## Rock1-deficient versus wild-type mouse B cells activated with anti-IgM and anti-CD40: protein changes

Splenic CD23-positive B cells from mice lacking Rock1 in mature B cells (CD23-Cre) were compared with wild-type B cells. Both were cultured for three days with anti-IgM and anti-CD40. ROCK1 is a Rho-activated kinase whose best-known substrate is MYPT1 (Ppp1r12a), the regulatory subunit of myosin phosphatase.

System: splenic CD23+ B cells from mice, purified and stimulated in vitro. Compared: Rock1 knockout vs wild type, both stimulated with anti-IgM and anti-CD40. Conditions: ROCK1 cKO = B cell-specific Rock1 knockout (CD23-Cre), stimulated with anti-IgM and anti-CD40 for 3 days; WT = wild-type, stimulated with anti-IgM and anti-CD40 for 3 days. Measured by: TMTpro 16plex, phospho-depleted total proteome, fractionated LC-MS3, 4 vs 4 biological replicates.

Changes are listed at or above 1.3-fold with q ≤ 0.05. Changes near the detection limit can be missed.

Of 7489 proteins tested, none was higher and 2 lower in “ROCK1 cKO” than in “WT”.

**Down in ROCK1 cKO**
Rock1 (Rho-associated protein kinase 1) [P70335]: 10×, 4/4 agree; Ppp1r12a (Protein phosphatase 1 regulatory subunit 12A) [Q9DBR7]: 1.5×, 4/4 agree.

Apart from ROCK1 itself, which is strongly reduced, total protein levels are almost unchanged. MYPT1 protein is also slightly lower. This suggests that loss of ROCK1 mainly alters protein phosphorylation rather than protein amounts under these conditions.